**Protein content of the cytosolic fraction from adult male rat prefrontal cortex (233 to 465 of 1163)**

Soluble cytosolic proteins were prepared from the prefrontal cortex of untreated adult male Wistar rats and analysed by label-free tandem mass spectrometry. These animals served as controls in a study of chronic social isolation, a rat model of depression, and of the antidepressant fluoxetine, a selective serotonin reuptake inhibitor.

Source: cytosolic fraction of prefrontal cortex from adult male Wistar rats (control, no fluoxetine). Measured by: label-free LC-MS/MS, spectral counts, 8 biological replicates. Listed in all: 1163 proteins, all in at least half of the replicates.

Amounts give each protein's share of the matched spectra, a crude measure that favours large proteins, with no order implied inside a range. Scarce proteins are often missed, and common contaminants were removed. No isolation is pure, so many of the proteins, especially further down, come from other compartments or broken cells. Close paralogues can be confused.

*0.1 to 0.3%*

| gene name | protein id | protein name | usual location |
| --- | --- | --- | --- |
| Actr2 | Q5M7U6 | Actin-related protein 2 | cytoplasm and cytoskeleton |
| Acy1a/Acy1b | Q6AYS7 | Aminoacylase-1A | cytoplasm |
| Add2 | Q05764 | Beta-adducin | cytoplasm and cytoskeleton |
| Akr1b1 | P07943 | Aldo-keto reductase family 1 member B1 | cytoplasm |
| Aldh1b1 | Q66HF8 | Aldehyde dehydrogenase X, mitochondrial | mitochondrion |
| Apoe | P02650 | Apolipoprotein E | secreted and extracellular space |
| Arpc2 | P85970 | Actin-related protein 2/3 complex subunit 2 | cytoplasm and cytoskeleton |
| Atp5f1c | P35435 | ATP synthase F(1) complex subunit gamma, mitochondrial | mitochondrion |
| Blvra | P46844 | Biliverdin reductase A | cytoplasm and cytosol |
| Bpnt1 | Q9Z1N4 | 3'(2'),5'-bisphosphate nucleotidase 1 |  |
| Calb2 | P47728 | Calretinin | synapse and cell projection |
| Camkv | Q63092 | CaM kinase-like vesicle-associated protein | cell membrane and cytoplasmic vesicle membrane |
| Capzb | Q5XI32 | F-actin-capping protein subunit beta | cytoplasm and cytoskeleton |
| Cotl1 | B0BNA5 | Coactosin-like protein | cytoplasm and cytoskeleton |
| Ddb1 | Q9ESW0 | DNA damage-binding protein 1 | cytoplasm and nucleus |
| Eef1g | Q68FR6 | Elongation factor 1-gamma |  |
| Ehd3 | Q8R491 | EH domain-containing protein 3 | recycling endosome membrane and cell membrane |
| Epb41l1 | Q9WTP0 | Band 4.1-like protein 1 | cytoplasm and cytoskeleton |
| Etfb | Q68FU3 | Electron transfer flavoprotein subunit beta | mitochondrion |
| Ezr | P31977 | Ezrin | apical cell membrane and cell projection |
| Fkbp4 | Q9QVC8 | Peptidyl-prolyl cis-trans isomerase FKBP4 | cytoplasm and cytosol |
| Gfap | P47819 | Glial fibrillary acidic protein | cytoplasm |
| Gpd1 | O35077 | Glycerol-3-phosphate dehydrogenase [NAD(+)], cytoplasmic | cytoplasm |
| Gstm1 | P04905 | Glutathione S-transferase Mu 1 | cytoplasm |
| Gsto2/Gsto1 | Q6AXV9 | Glutathione S-transferase omega-2 |  |
| Gstp1 | P04906 | Glutathione S-transferase P | cytoplasm and mitochondrion |
| Hibadh | P29266 | 3-hydroxyisobutyrate dehydrogenase, mitochondrial | mitochondrion |
| Hint1 | P62959 | Adenosine 5'-monophosphoramidase HINT1 | cytoplasm and nucleus |
| Hnrnpk | P61980 | Heterogeneous nuclear ribonucleoprotein K | cytoplasm and nucleus |
| Idh3g | P41565 | Isocitrate dehydrogenase [NAD] subunit gamma 1, mitochondrial | mitochondrion |
| Impa1 | P97697 | Inositol monophosphatase 1 | cytoplasm |
| Mapt | P19332 | Microtubule-associated protein tau | cytoplasm and cytosol |
| Mpi | Q68FX1 | Mannose-6-phosphate isomerase | cytoplasm |
| Ndufa10 | Q561S0 | NADH dehydrogenase [ubiquinone] 1 alpha subcomplex subunit 10, mitochondrial | mitochondrion |
| Nudc | Q63525 | Nuclear migration protein nudC | cytoplasm and cytoskeleton |
| Omp | P08523 | Olfactory marker protein | cytoplasm |
| Osbpl1a | Q8K4M9 | Oxysterol-binding protein-related protein 1 | late endosome |
| Pdhb | P49432 | Pyruvate dehydrogenase E1 component subunit beta, mitochondrial | mitochondrion |
| Pea15 | Q5U318 | Astrocytic phosphoprotein PEA-15 | cytoplasm |
| Pgd | P85968 | 6-phosphogluconate dehydrogenase, decarboxylating | cytoplasm |
| Pgls | P85971 | 6-phosphogluconolactonase | cytoplasm |
| Phyhip | Q568Z9 | Phytanoyl-CoA hydroxylase-interacting protein |  |
| Ppme1 | Q4FZT2 | Protein phosphatase methylesterase 1 |  |
| Ppp1ca | P62138 | Serine/threonine-protein phosphatase PP1-alpha catalytic subunit | cytoplasm and nucleus |
| Prdx2 | P35704 | Peroxiredoxin-2 | cytoplasm |
| Psma1 | P18420 | Proteasome subunit alpha type-1 | cytoplasm and nucleus |
| Rac1 | Q6RUV5 | Ras-related C3 botulinum toxin substrate 1 | cell membrane and melanosome |
| Rhoa | P61589 | Transforming protein RhoA | cell membrane and cytoplasm |
| Rnpep | O09175 | Aminopeptidase B | secreted |
| Rufy3 | Q5FVJ0 | Protein RUFY3 | cytoplasm and endomembrane system |
| S100b | P04631 | Protein S100-B | cytoplasm and nucleus |
| Septin2 | Q91Y81 | Septin-2 | cytoplasm and cytoskeleton |
| Septin3 | Q9WU34 | Neuronal-specific septin-3 | cytoplasm and cytoskeleton |
| Stx1b | P61265 | Syntaxin-1B | membrane |
| Trap1 | Q5XHZ0 | Heat shock protein 75 kDa, mitochondrial | mitochondrion |
| Txnrd1 | O89049 | Thioredoxin reductase 1, cytoplasmic | cytoplasm |
| Vsnl1 | P62762 | Visinin-like protein 1 |  |
| Wars1 | Q6P7B0 | Tryptophan--tRNA ligase, cytoplasmic | cytoplasm |
| Yars1 | Q4KM49 | Tyrosine--tRNA ligase, cytoplasmic | cytoplasm and nucleus |

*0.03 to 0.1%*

| gene name | accession | protein | usual location |
| --- | --- | --- | --- |
| Aak1 | P0C1X8 | AP2-associated protein kinase 1 | cell membrane and membrane |
| Abhd14b | Q6DGG1 | Putative protein-lysine deacylase ABHD14B | cytoplasm and nucleus |
| Abr/Bcr | A0A0G2JTR4 | Active breakpoint cluster region-related protein | cell projection and dendritic spine |
| Acadl | P15650 | Long-chain specific acyl-CoA dehydrogenase, mitochondrial | mitochondrion |
| Acly | P16638 | ATP-citrate synthase | cytoplasm and cytosol |
| Acot2 | O55171 | Acyl-coenzyme A thioesterase 2, mitochondrial | mitochondrion |
| Actr1a | P85515 | Alpha-centractin | cytoplasm and cytoskeleton |
| Add1 | Q63028 | Alpha-adducin | cytoplasm and cytoskeleton |
| Adh5/Adh7 | P12711 | Alcohol dehydrogenase class-3 | cytoplasm |
| Adk | Q64640 | Adenosine kinase | nucleus |
| Ak4 | Q9WUS0 | Adenylate kinase 4, mitochondrial | mitochondrion |
| Aldh4a1 | P0C2X9 | Delta-1-pyrroline-5-carboxylate dehydrogenase, mitochondrial | mitochondrion |
| Aldh9a1 | Q9JLJ3 | 4-trimethylaminobutyraldehyde dehydrogenase | cytoplasm and cytosol |
| Ap1m1 | Q32Q06 | AP-1 complex subunit mu-1 | cytoplasmic vesicle and clathrin-coated vesicle membrane |
| Ap2m1 | P84092 | AP-2 complex subunit mu | cell membrane and membrane |
| Aprt | P36972 | Adenine phosphoribosyltransferase | cytoplasm |
| Arl3 | P37996 | ADP-ribosylation factor-like protein 3 | Golgi and cytoplasm |
| Armt1 | Q6AYT5 | Damage-control phosphatase ARMT1 |  |
| Arpc1b/Arpc1a | O88656 | Actin-related protein 2/3 complex subunit 1B | cytoplasm and cytoskeleton |
| Asrgl1 | Q8VI04 | Isoaspartyl peptidase/L-asparaginase | cytoplasm |
| Ass1 | P09034 | Argininosuccinate synthase | cytoplasm and cytosol |
| Atp1a3 | P06687 | Sodium/potassium-transporting ATPase subunit alpha-3 | cell membrane |
| Atp6v1f | P50408 | V-type proton ATPase subunit F | cytoplasmic vesicle and secretory vesicle |
| Atxn10 | Q9ER24 | Ataxin-10 | cytoplasm and perinuclear region |
| Bcat1 | P54690 | Branched-chain-amino-acid aminotransferase, cytosolic | cytoplasm |
| Blmh | P70645 | Bleomycin hydrolase | cytoplasm and cytoplasmic granule |
| C1qbp | O35796 | Complement component 1 Q subcomponent-binding protein, mitochondrial | mitochondrion and nucleus |
| Cacybp | Q6AYK6 | Calcyclin-binding protein | nucleus and cytoplasm |
| Cbr1 | P47727 | Carbonyl reductase [NADPH] 1 | cytoplasm |
| Cct4 | Q7TPB1 | T-complex protein 1 subunit delta | cytoplasm and melanosome |
| Cdc37 | Q63692 | Hsp90 co-chaperone Cdc37 | cytoplasm |
| Cmpk1 | Q4KM73 | UMP-CMP kinase | nucleus and cytoplasm |
| Cnrip1 | Q5M7A7 | CB1 cannabinoid receptor-interacting protein 1 |  |
| Cops2 | P61203 | COP9 signalosome complex subunit 2 | cytoplasm and nucleus |
| Cops4 | Q68FS2 | COP9 signalosome complex subunit 4 | cytoplasm and nucleus |
| Coro1b/Coro6 | O89046 | Coronin-1B | cytoplasm and cytoskeleton |
| Coro7 | O35828 | Coronin-7 | Golgi and cytoplasmic vesicle |
| Cpe | P15087 | Carboxypeptidase E | cytoplasmic vesicle and secretory vesicle |
| Ctbp1 | Q9Z2F5 | C-terminal-binding protein 1 | cytoplasm and nucleus |
| Ctsb | P00787 | Cathepsin B | lysosome and melanosome |
| Ctsd | P24268 | Cathepsin D | lysosome and melanosome |
| Cyct/Cycs | P10715 | Cytochrome c, testis-specific | mitochondrion |
| Dbi | P11030 | Acyl-CoA-binding protein | endoplasmic reticulum and Golgi |
| Dbnl | Q9JHL4 | Drebrin-like protein | cytoplasm and cytoskeleton |
| Dctn2 | Q6AYH5 | Dynactin subunit 2 | cytoplasm and cytoskeleton |
| Ddah2 | Q6MG60 | Putative hydrolase DDAH2 | cytoplasm and mitochondrion |
| Dlg2 | Q63622 | Disks large homolog 2 | cell membrane and postsynaptic density |
| Dnm3 | Q08877 | Dynamin-3 | cytoplasm and cytoskeleton |
| Dstn | Q7M0E3 | Destrin |  |
| Echs1 | P14604 | Enoyl-CoA hydratase, mitochondrial | mitochondrion |
| Eef1a2 | P62632 | Elongation factor 1-alpha 2 | endoplasmic reticulum |
| Efhd2 | Q4FZY0 | EF-hand domain-containing protein D2 | membrane raft |
| Esd | B0BNE5 | S-formylglutathione hydrolase | cytoplasm and cytoplasmic vesicle |
| Fabp3 | P07483 | Fatty acid-binding protein, heart | cytoplasm |
| Fabp5 | P55053 | Fatty acid-binding protein 5 | cytoplasm and nucleus |
| Fdps | P05369 | Farnesyl pyrophosphate synthase | cytoplasm |
| Gad2 | Q05683 | Glutamate decarboxylase 2 | cytoplasm and cytosol |
| Gap43 | P07936 | Neuromodulin | cell membrane and cell projection |
| Gars1 | Q5I0G4 | Glycine--tRNA ligase | cytoplasm and mitochondrion |
| Gnb2 | P54313 | Guanine nucleotide-binding protein G(I)/G(S)/G(T) subunit beta-2 | cytoplasm and perinuclear region |
| Gnb5 | P62882 | Guanine nucleotide-binding protein subunit beta-5 | membrane |
| Grb2 | P62994 | Growth factor receptor-bound protein 2 | nucleus and cytoplasm |
| Gstm5 | Q9Z1B2 | Glutathione S-transferase Mu 5 | cytoplasm |
| Gstz1 | P57113 | Maleylacetoacetate isomerase | cytoplasm |
| Hadh | Q9WVK7 | Hydroxyacyl-coenzyme A dehydrogenase, mitochondrial | mitochondrion |
| Hagh | O35952 | Hydroxyacylglutathione hydrolase, mitochondrial | mitochondrion and cytoplasm |
| Hapln1 | P03994 | Hyaluronan and proteoglycan link protein 1 | secreted and extracellular space |
| Hdhd2 | Q6AYR6 | Haloacid dehalogenase-like hydrolase domain-containing protein 2 |  |
| Hibch | Q5XIE6 | 3-hydroxyisobutyryl-CoA hydrolase, mitochondrial | mitochondrion |
| Hpca | P84076 | Neuron-specific calcium-binding protein hippocalcin | cytoplasm and cytosol |
| Hpcal4 | P35332 | Hippocalcin-like protein 4 |  |
| Hsd17b10 | O70351 | 3-hydroxyacyl-CoA dehydrogenase type-2 | mitochondrion |
| Hspe1 | P26772 | 10 kDa heat shock protein, mitochondrial | mitochondrion |
| Itpka/Itpkb | P17105 | Inositol-trisphosphate 3-kinase A | cytoplasm and cytoskeleton |
| Ivd | P12007 | Isovaleryl-CoA dehydrogenase, mitochondrial | mitochondrion |
| Lin7a/Lin7b | Q9Z250 | Protein lin-7 homolog A | cell membrane and basolateral cell membrane |
| Lonp1 | Q924S5 | Lon protease homolog, mitochondrial | mitochondrion |
| Lxn | Q64361 | Latexin | cytoplasm |
| Map1b | P15205 | Microtubule-associated protein 1B | cytoplasm and cytoskeleton |
| Map6 | Q63560 | Microtubule-associated protein 6 | cytoplasm and cytoskeleton |
| Mapre2 | Q3B8Q0 | Microtubule-associated protein RP/EB family member 2 | cytoplasm and cytoskeleton |
| Mapre3 | Q5XIT1 | Microtubule-associated protein RP/EB family member 3 | cytoplasm and cytoskeleton |
| Marcks | P30009 | Myristoylated alanine-rich C-kinase substrate | cell membrane and cytoplasm |
| Mif | P30904 | Macrophage migration inhibitory factor | secreted and cytoplasm |
| Mpp2 | D3ZAA9 | MAGUK p55 subfamily member 2 | cell projection and dendrite |
| Mpst | P97532 | 3-mercaptopyruvate sulfurtransferase | cytoplasm and mitochondrion |
| Mtpn | P62775 | Myotrophin | cytoplasm and nucleus |
| Nap1l4 | Q5U2Z3 | Nucleosome assembly protein 1-like 4 | nucleus and cytoplasm |
| Ncan | P55067 | Neurocan core protein | secreted |
| Necap1 | P69682 | Adaptin ear-binding coat-associated protein 1 | cytoplasmic vesicle and clathrin-coated vesicle membrane |
| Nfasc | P97685 | Neurofascin | cell membrane |
| Nit1 | Q7TQ94 | Deaminated glutathione amidase | mitochondrion and cytoplasm |
| Nit2 | Q497B0 | Omega-amidase NIT2 | cytoplasm |
| Nln | P42676 | Neurolysin, mitochondrial | mitochondrion and cytoplasm |
| Nme2 | P19804 | Nucleoside diphosphate kinase B | cytoplasm and cell projection |
| Npm1 | P13084 | Nucleophosmin | nucleus and nucleolus |
| Nucb1 | Q63083 | Nucleobindin-1 | Golgi and cytoplasm |
| Ola1 | A0JPJ7 | Obg-like ATPase 1 | cytoplasm and nucleus |
| Pacsin2 | Q9QY17 | Protein kinase C and casein kinase substrate in neurons 2 protein | cytoplasm and cytoskeleton |
| Pafah1b2 | O35264 | Platelet-activating factor acetylhydrolase IB subunit alpha2 | cytoplasm |
| Pak2 | Q64303 | Serine/threonine-protein kinase PAK 2 | cytoplasm and nucleus |
| Palm | Q920Q0 | Paralemmin-1 | cell membrane and cell projection |
| Pdcd6ip | Q9QZA2 | Programmed cell death 6-interacting protein | cytoplasm and cytosol |
| Pdha1 | P26284 | Pyruvate dehydrogenase E1 component subunit alpha, somatic form, mitochondrial | mitochondrion |
| Pfn2 | Q9EPC6 | Profilin-2 | cytoplasm and cytoskeleton |
| Phyhipl | Q6AYN4 | Phytanoyl-CoA hydroxylase-interacting protein-like |  |
| Plcd1 | P10688 | 1-phosphatidylinositol 4,5-bisphosphate phosphodiesterase delta-1 |  |
| Pls3 | Q63598 | Plastin-3 | cytoplasm |
| Ppm1a | P20650 | Protein phosphatase 1A | nucleus and cytoplasm |
| Ppp2r1b | Q4QQT4 | Serine/threonine-protein phosphatase 2A 65 kDa regulatory subunit A beta isoform |  |
| Ppp2r2a/Ppp2r2b/Ppp2r2c | P36876 | Serine/threonine-protein phosphatase 2A 55 kDa regulatory subunit B alpha isoform |  |
| Ppp3cb | P20651 | Serine/threonine-protein phosphatase 2B catalytic subunit beta isoform | cytoplasm |
| Ppp5c | P53042 | Serine/threonine-protein phosphatase 5 | nucleus and cytoplasm |
| Prdx3 | Q9Z0V6 | Thioredoxin-dependent peroxide reductase, mitochondrial | mitochondrion and cytoplasm |
| Prepl | Q5HZA6 | Prolyl endopeptidase-like | cytoplasm and cytosol |
| Prkar2a | P12368 | cAMP-dependent protein kinase type II-alpha regulatory subunit | cytoplasm and cell membrane |
| Prps2/Prps1 | P09330 | Ribose-phosphate pyrophosphokinase 2 |  |
| Prpsap2 | O08618 | Phosphoribosyl pyrophosphate synthase-associated protein 2 |  |
| Psap | P10960 | Prosaposin | lysosome and secreted |
| Psma2 | P17220 | Proteasome subunit alpha type-2 | cytoplasm and nucleus |
| Psma5 | P34064 | Proteasome subunit alpha type-5 | cytoplasm and nucleus |
| Psma6 | P60901 | Proteasome subunit alpha type-6 | cytoplasm and nucleus |
| Psma7 | P48004 | Proteasome subunit alpha type-7 | cytoplasm and nucleus |
| Psmb1 | P18421 | Proteasome subunit beta type-1 | cytoplasm and nucleus |
| Psmb4 | P34067 | Proteasome subunit beta type-4 | cytoplasm and nucleus |
| Psmb5 | P28075 | Proteasome subunit beta type-5 | cytoplasm and nucleus |
| Ptgr2 | Q5BK81 | Prostaglandin reductase 2 | cytoplasm |
| Ptprz1 | Q62656 | Receptor-type tyrosine-protein phosphatase zeta | cell membrane and secreted |
| Qdpr | P11348 | Dihydropteridine reductase |  |
| Rab11b/Rab11a | O35509 | Ras-related protein Rab-11B | recycling endosome membrane and cytoplasmic vesicle |
| Rab14 | P61107 | Ras-related protein Rab-14 | recycling endosome and early endosome membrane |
| Rab1b | P10536 | Ras-related protein Rab-1B | cytoplasm and membrane |
| Rab2a | P05712 | Ras-related protein Rab-2A | endoplasmic reticulum and melanosome |
| Rab3c | P62824 | Ras-related protein Rab-3C | cell membrane |
| Rab7a | P09527 | Ras-related protein Rab-7a | cytoplasmic vesicle and phagosome membrane |
| Rad23b | Q4KMA2 | UV excision repair protein RAD23 homolog B | nucleus and cytoplasm |
| Ran/Rasl2-9 | P62828 | GTP-binding nuclear protein Ran | nucleus and cytoplasm |
| Rcn2 | Q62703 | Reticulocalbin-2 | endoplasmic reticulum |
| Rida | P52759 | 2-iminobutanoate/2-iminopropanoate deaminase | cytoplasm and nucleus |
| Rpsa | P38983 | Small ribosomal subunit protein uS2 | cell membrane and cytoplasm |
| Sae1 | Q6AXQ0 | SUMO-activating enzyme subunit 1 | nucleus |
| Sag/Arrb1 | P15887 | S-arrestin | cell projection and cilium |
| Scp2 | P11915 | Sterol carrier protein 2 | peroxisome and cytoplasm |
| Sec31a | Q9Z2Q1 | Protein transport protein Sec31A | cytoplasm and cytoplasmic vesicle |
| Sgtb | Q80W98 | Small glutamine-rich tetratricopeptide repeat-containing protein beta |  |
| Sh3glb2 | Q5PPJ9 | Endophilin-B2 | cytoplasm |
| Skp1 | Q6PEC4 | S-phase kinase-associated protein 1 |  |
| Sncb | Q63754 | Beta-synuclein | cytoplasm |
| Sod1 | P07632 | Superoxide dismutase [Cu-Zn] | cytoplasm and nucleus |
| Sod2 | P07895 | Superoxide dismutase [Mn], mitochondrial | mitochondrion |
| Sparcl1 | P24054 | SPARC-like protein 1 | secreted and extracellular space |
| Srr | Q76EQ0 | Serine racemase |  |
| St13 | P50503 | Hsc70-interacting protein | cytoplasm |
| Stmn1 | P13668 | Stathmin | cytoplasm and cytoskeleton |
| Strap | Q5XIG8 | Serine-threonine kinase receptor-associated protein | cytoplasm and nucleus |
| Tagln | P31232 | Transgelin | cytoplasm |
| Tars1 | Q5XHY5 | Threonine--tRNA ligase 1, cytoplasmic | cytoplasm |
| Thop1 | P24155 | Thimet oligopeptidase | cytoplasm |
| Tiprl | A2VCX1 | TIP41-like protein | cytoplasm |
| Tst | P24329 | Thiosulfate sulfurtransferase | mitochondrion |
| Tubb2a | P85108 | Tubulin beta-2A chain | cytoplasm and cytoskeleton |
| Tubb3 | Q4QRB4 | Tubulin beta-3 chain | cytoplasm and cytoskeleton |
| Tubb5 | P69897 | Tubulin beta-5 chain | cytoplasm and cytoskeleton |
| Tufm | P85834 | Elongation factor Tu, mitochondrial | mitochondrion |
| Txnl1 | Q920J4 | Thioredoxin-like protein 1 | cytoplasm and nucleus |
| Ubb/Rps27a/Uba52/… | P0CG51 | Polyubiquitin-B | cytoplasm and nucleus |
| Ube2n | Q9EQX9 | Ubiquitin-conjugating enzyme E2 N |  |
| Ube2v2 | Q7M767 | Ubiquitin-conjugating enzyme E2 variant 2 |  |
| Ubqln1 | Q9JJP9 | Ubiquilin-1 | nucleus and cytoplasm |
| Uchl3 | Q91Y78 | Ubiquitin carboxyl-terminal hydrolase isozyme L3 | cytoplasm |
| Vat1 | Q3MIE4 | Synaptic vesicle membrane protein VAT-1 homolog | cytoplasm and mitochondrion |
| Vps26a | Q6AY86 | Vacuolar protein sorting-associated protein 26A | cytoplasm and endosome membrane |
| Xpo1 | Q80U96 | Exportin-1 | cytoplasm and nucleus |
| Ykt6 | Q5EGY4 | Synaptobrevin homolog YKT6 | cytoplasm and cytosol |